## Mus musculus Rph3a – Rabphilin-3A

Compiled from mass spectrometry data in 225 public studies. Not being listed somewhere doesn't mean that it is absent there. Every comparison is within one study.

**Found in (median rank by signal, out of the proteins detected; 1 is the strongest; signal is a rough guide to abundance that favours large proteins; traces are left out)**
  prefrontal cortex; rank 280 of 5600 (4 studies, 280 to 350)
  thalamus; rank 280 of 5200 (2 studies, 180 to 380)
  Purkinje cells; rank 220 of 2600 (1 study)
  cultured hippocampal neurons; rank 330 of 4400 (1 study)
  cerebral cortex; rank 360 of 4500 (15 studies, middle half 310 to 440)
  hippocampus; rank 410 of 4100 (47 studies, middle half 340 to 580)
  quadriceps muscle; rank 420 of 4000 (1 study)
  frontal cortex; rank 450 of 4200 (3 studies, 210 to 560)
  cerebellum; rank 420 of 3500 (12 studies, middle half 320 to 620)
  mixed forebrain culture; rank 420 of 3300 (1 study)
  brain; rank 490 of 4400 (46 studies, middle half 360 to 830)
  striatum; rank 510 of 4700 (11 studies, middle half 330 to 680)
  ventral tegmental area; rank 450 of 3200 (1 study)
  corpus callosum; rank 610 of 5100 (2 studies, 510 to 710)
  spinal cord; rank 510 of 3300 (6 studies, 320 to 730)
  cortex; rank 480 of 2500 (5 studies, 270 to 620)
  motor cortex; rank 440 of 2100 (1 study)
  retina; rank 670 of 4400 (13 studies, middle half 440 to 980)
  brainstem; rank 730 of 5000 (2 studies, 620 to 850)
  hypothalamus; rank 660 of 3900 (9 studies, middle half 440 to 920)
  olfactory bulb; rank 780 of 5200 (2 studies, 490 to 1100)
  neural retina; rank 860 of 6200 (2 studies, 540 to 1200)
  medial prefrontal cortex; rank 580 of 2400 (1 study)
  nucleus accumbens; rank 540 of 1700 (4 studies, 450 to 610)
  caudate putamen; rank 520 of 1500 (1 study)
  hippocampal graft (Homo sapiens with Mus musculus); rank 1300 of 7600 (1 study)
  forebrain; rank 990 of 4700 (2 studies, 280 to 1700)
  medial forebrain bundle; rank 580 of 1500 (1 study)
  cortico-hippocampal neurons; rank 1000 of 3800 (1 study)
  hippocampal neurons; rank 1500 of 7300 (2 studies, 1200 to 1700)
  primary neurons; rank 1700 of 9200 (1 study)
  midbrain; rank 1300 of 5100 (1 study)
  ventral mesencephalon; rank 680 of 1500 (1 study)
  dentate gyrus; rank 1100 of 3800 (2 studies, 1000 to 1200)
  hippocampal CA pyramidal cell layer; rank 1300 of 3800 (1 study)
  hippocampal slice culture; rank 960 of 1700 (1 study)
  cortical neurons; rank 1900 of 5500 (6 studies, 190 to 3400)
  cerebral microvessels; rank 1300 of 2300 (1 study)
  dentate gyrus granule cell layer; rank 1700 of 3700 (1 study)
  cortical neurons (Mus musculus with West Nile virus); rank 2200 of 4800 (1 study)
  circle of Willis; rank 2200 of 4000 (1 study)
  dorsal root ganglion; rank 3200 of 7900 (3 studies, 2000 to 4400)
  full-grown oocytes; rank 2800 of 4200 (1 study)
  astrocytes; rank 3400 of 6200 (1 study)
  MIN6 cells; rank 4600 of 8300 (1 study)
  sciatic nerve; rank 4600 of 6800 (2 studies, 4100 to 5000)

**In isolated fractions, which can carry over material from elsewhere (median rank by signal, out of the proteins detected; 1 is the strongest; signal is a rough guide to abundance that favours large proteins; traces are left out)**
  brain, synaptoneurosomes; rank 140 of 4300 (1 study)
  cerebellum, synaptic membranes; rank 170 of 3000 (1 study)
  hippocampus, FACS-sorted mossy fiber synaptosomes; rank 160 of 2400 (1 study)
  cerebral cortex, synaptoneurosomes; rank 260 of 5500 (2 studies)
  brain, synaptic vesicles; rank 220 of 3100 (1 study)
  synaptosomes; rank 230 of 2300 (2 studies, 200 to 250)
  cerebral cortex, synaptosomes; rank 380 of 6400 (2 studies, 360 to 400)
  hippocampus, autophagic vesicles; rank 210 of 1800 (1 study)
  brain, synaptosomes; rank 240 of 1800 (1 study)
  brain, membranes; rank 350 of 3700 (4 studies, 250 to 480)
  striatum, crude synaptosomes; rank 170 of 830 (1 study)
  prefrontal cortex, synaptic membranes; rank 330 of 3100 (1 study)
  hippocampus, synaptosomes; rank 390 of 3900 (6 studies, 230 to 710)
  striatum, synaptosomes; rank 420 of 4300 (2 studies, 150 to 680)
  striatum synaptosomes, synaptosomes; rank 340 of 2500 (1 study)
  brain, mitochondria; rank 370 of 2700 (2 studies)
  hippocampus, synaptic membranes; rank 410 of 2900 (1 study)
  striatum, synaptic membranes; rank 410 of 2700 (2 studies, 350 to 470)
  hippocampus, cytosol; rank 780 of 7800 (1 study)
  forebrain, integral membranes; rank 400 of 1900 (1 study)
  brain, myelin; rank 360 of 1600 (1 study)
  spinal cord, insoluble fraction; rank 600 of 3800 (1 study)
  cerebral cortex, cytosol; rank 920 of 8200 (1 study)
  brain, extracellular vesicles; rank 650 of 3700 (1 study)
  brain and spinal cord, myelin; rank 740 of 4400 (1 study)
  cortical neuron neurites, neurites; rank 860 of 4500 (1 study)
  inferior colliculus, synaptosome-enriched P2 fraction; rank 880 of 4700 (1 study)
  retina, membranes; rank 910 of 4200 (1 study)
  frontal cortex, synaptosomes; rank 790 of 3000 (1 study)
  cortical neuron soma, soma; rank 1500 of 5800 (1 study)

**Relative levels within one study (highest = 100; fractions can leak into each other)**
  brain 100, liver 22, kidney 20
  brain 100, liver 18, kidney 15
  brain 100
  dorsal spinal cord 100, dorsal root ganglion 12, sciatic nerve 7, paw skin 6
  striatum 100, tectum 97, cerebellum 91, frontal cortex 90, down to olfactory bulb 41

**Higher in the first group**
  4 weeks vs 1 week of age [brain of C57BL/6J mice]: 4.2x (n=9)
  P0 vs E17 [neocortex lysate of CD-1 mice]: 2.7x (n=3)
  postnatal day 15 vs day 10 [oocytes isolated from mouse ovaries]: 2.6x (n=6)

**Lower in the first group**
  heterozygous Chchd10 mutant knock-in vs wild type [heart tissue of mice]: 1.5x (n=4)
  4F mini-oocytes (day 21) vs in vivo fully grown oocytes [oocyte-like cells (mini-oocytes) induced in culture from mouse embryonic stem cells vs fully grown oocytes collected from ovaries of mice]: 8.2x (n=3)
  Mfn2 knockout vs control, at 8 weeks [YFP-high sorted Purkinje neurons of mice]: 1.7x (n=3)
  spared nerve injury vs sham surgery, 14 days after [sciatic nerve of 4-week-old male mice]: quantified only in male 4w sham d14 (n=6)
  R6/2 vs non-carrier, both with astrocyte-targeted ZFP [striatum of mice]: 2.1x (n=3)
  glutamatergic neuron-specific Fbxo7 knockout vs wild type [synaptic membrane fraction from striatum of mice]: 1.9x (n=3)

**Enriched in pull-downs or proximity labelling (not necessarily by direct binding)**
  anti-RBM5 mouse antibody pull-down vs no-antibody control, R6/2 model [brain tissue of wild-type and R6/2 Huntington's disease model mice, co-immunoprecipitation]: quantified only in HD RBM5 mouse Ab (n=4)
  AP-2 alpha immunoprecipitation vs control IgG immunoprecipitation [anti-AP-2 alpha and control IgG immunoprecipitates from cerebellum of 8-week-old wild-type mice]: quantified only in AP-2 alpha IP (n=4)
  APEX2 labeling vs APEX2-negative control [streptavidin pull-downs from medial forebrain bundle of adult mice with APEX2 expressed in dopaminergic neurons]: 3.7x (n=4)
  APEX2 labeling vs APEX2-negative control [streptavidin pull-downs from striatum of adult mice with APEX2 expressed in dopaminergic neurons]: 21x (n=4)

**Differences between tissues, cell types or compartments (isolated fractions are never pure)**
  isolated brain endothelial cells vs full brain tissue [Mus musculus]: 220x lower (n=4)
  cerebellum vs hippocampus, males [Mus musculus synaptic membranes]: 1.7x higher (n=4)
  dorsal spinal cord vs dorsal root ganglia [Mus musculus]: 8.2x higher (n=6)
  kidney vs brain [Mus musculus]: 5.1x lower (n=2)
  kidney vs brain [Mus musculus]: 6.8x lower (n=2)
  liver vs brain [Mus musculus]: 4.5x lower (n=2)
  liver vs brain [Mus musculus]: 5.7x lower (n=2)

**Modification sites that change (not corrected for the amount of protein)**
  S271 phosphorylation (P47708): TrkC D240A;D242A knock-in vs wild type [cortex of 4-6 week-old mice]: 1.5x lower (n=4)
  S271 phosphorylation (P47708): low dose SKF vs vehicle [striatum of mice]: quantified only in vehicle (n=4)
  S517 phosphorylation (P47708): TrkC D240A;D242A knock-in vs wild type [cortex of 4-6 week-old mice]: 1.5x higher (n=4)
  T514+S517 phosphorylation (P47708): TrkC D240A;D242A knock-in vs wild type [cortex of 4-6 week-old mice]: 1.8x higher (n=4)
  T514+S517 phosphorylation (P47708): TrkC D240A;D242A knock-in vs wild type [hippocampus of 4-week-old mice]: 1.7x higher (n=4)